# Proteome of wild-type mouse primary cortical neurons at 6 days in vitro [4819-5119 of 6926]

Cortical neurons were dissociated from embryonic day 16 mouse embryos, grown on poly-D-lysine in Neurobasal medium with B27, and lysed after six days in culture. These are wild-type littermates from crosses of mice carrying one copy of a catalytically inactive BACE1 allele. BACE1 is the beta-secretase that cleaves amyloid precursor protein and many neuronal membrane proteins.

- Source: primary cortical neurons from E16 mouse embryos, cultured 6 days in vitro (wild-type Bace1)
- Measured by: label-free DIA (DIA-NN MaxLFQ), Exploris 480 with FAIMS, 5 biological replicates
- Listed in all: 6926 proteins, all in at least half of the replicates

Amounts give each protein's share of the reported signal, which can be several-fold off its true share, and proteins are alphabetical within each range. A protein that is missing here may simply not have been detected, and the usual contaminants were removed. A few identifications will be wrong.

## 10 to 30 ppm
- Aaas
- Aasdhppt
- Abcc1
- Abhd17b
- Abhd17c
- Acad11
- Acvr1b
- Als2
- Ankdd1a
- Ankib1
- Ankrd13a
- Apc2
- Arhgap17
- Arhgap18
- Arhgef10l
- Arl14ep
- Arl5a/Arl5b
- Armh3
- B3galt6
- Bcl11b
- Bicd1
- Bloc1s4
- Brap
- Brd8
- Cacnb4/Cacnb1
- Camk1
- Castor2
- Cavin1
- Ccnk
- Cdc27
- Cdc40
- Cemip2
- Chchd4
- Chst2
- Cln5
- Cln8
- Cnp
- Cobll1
- Cpt1c
- Crb2
- Csmd1
- Csmd2
- Csnk1g1
- Dcun1d3
- Ddrgk1
- Ddx18
- Ddx47
- Dipk1a
- Dnajc16
- Dpy19l3
- Dvl2
- Eif2b2
- Entpd4
- Entpd5
- Erbin
- Erlin1
- Exosc1
- Fastkd2
- Fbxo30
- Fer
- Fibp
- Focad
- Foxk1
- Fuca1
- Gale
- Gas1
- Gfod2
- Gpc6
- Gprasp2
- Gprasp3
- Gramd1b
- Grb10
- Grm3
- Gss
- Gstk1
- Gusb
- Hap1
- Hivep2
- Homer2
- Hook1
- Ifitm3
- Igdcc4
- Ikbkb
- Inip
- Irs1
- Itgb8
- Jak1
- Jph4
- Katnal1
- Kbtbd2
- Kcnd3
- Kctd3
- Klhl11
- Kti12
- Lamb2
- Leo1
- Lig3
- Lig4
- Lmbrd2
- Lmtk2
- Lsm2
- Lyplal1
- Lztr1
- Macrod1
- Man2a2
- Mapk7
- Mapkapk2
- Matcap1
- Mavs
- Mbnl1
- Mcm3ap
- Mdga1
- Mdn1
- Med24
- Med30
- Mex3a
- Mindy1
- Morn4
- Mrm1
- Mrpl16
- Mrpl20
- Mrpl32
- Mrpl54
- Mrps14
- Mrps17
- Mrps31
- Mrps35
- Mrtfb
- Mycbp
- Myl9
- Myo1c
- Naa12
- Nacc2
- Ncoa1
- Nelfcd
- Neu1
- Nf2
- Nfxl1
- Nup43
- Nup85
- Ociad2
- Otulin
- Palmd
- Pde4d
- Pdp2
- Pdzd8
- Pex1
- Pgpep1
- Phaf1
- Phlpp2
- Pithd1
- Plcb3
- Plcb4
- Pls1
- Plscr3
- Poglut2
- Polb
- Pold1
- Ptdss1
- Ptprj
- Uncharacterized protein C1orf50 homolog (Q5EBG8)
- Uncharacterized protein FLJ45252 homolog (Q6PIU9)
- Uncharacterized protein C1orf21 homolog (Q8K207)
- Qsox2
- Rab40c
- Rabl3
- Rbm7
- Rcbtb2
- Rcl1
- Rcn3
- Reps2
- Rfc5
- Rnaseh2b
- Rnd3
- Rnf10
- Rnf123
- Rngtt
- Rpp38
- Rufy1
- Sall2
- Samd12
- Selenos
- Sema4g
- Slc17a6
- Slc7a14
- Smarcal1
- Smcr8
- Smyd2
- Snrk
- Snx9
- Sorcs3
- Spg7
- Srbd1
- Stk4
- Stxbp3
- Sugp2
- Syt4
- Tbck
- Tcp11l2
- Tdrd3
- Terf2ip
- Tfcp2
- Tgoln1
- Tgs1
- Tma16
- Tmem178b
- Tmem192
- Tmem223
- Tmem237
- Tomm20
- Tsen34
- Ubr2
- Ubxn4
- Usp3
- Usp34
- Uvrag
- Vars2
- Vezt
- Wdr19
- Wiz
- Yars2
- Zmiz2
- Zmym3
- Znf346
- Znf704

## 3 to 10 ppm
- Amotl2
- Arhgef18
- Ascc1
- Asic1
- Aup1
- Bcl9
- Camkmt
- Carmil2
- Cdr2l
- Chchd1
- Clstn3
- Ctcf
- Ctu1
- Cul7
- Cul9
- Dbr1
- Dlg5
- Dpp7
- Eya3
- F13a1
- Fbxl15
- Gdpgp1
- Golga1
- Gorasp1
- Gucy1a2
- Hcn3
- Hdac9
- Hdhd5
- Ift88
- Irs2
- Jmy
- L3mbtl3
- Lipa
- Lrrc8d
- Map3k4
- Mcoln1
- Mcts2
- Med27
- Mrm3
- Mrps18b
- Mtmr6
- Ncapd3
- Ndn
- Ndufaf5
- Nhp2
- Osbpl10
- P4htm
- Pex6
- Pgs1
- Pigg
- Plekha5
- Ptcd3
- Ptprm/Ptprt
- Pxk
- Rilpl1
- Rpia
- Rps6ka1
- Sbno1
- Sec22a
- Serpinb9
- Sh3gl3
- Slc7a4
- Smad5
- Sptbn4
- Supt3
- Sv2c
- Tbc1d15
- Tdrd7
- Tgfbrap1
- Txndc11
- Ubr7
- Vps13c
- Wasf3
- Wdr35
- Wwp2
- Znf593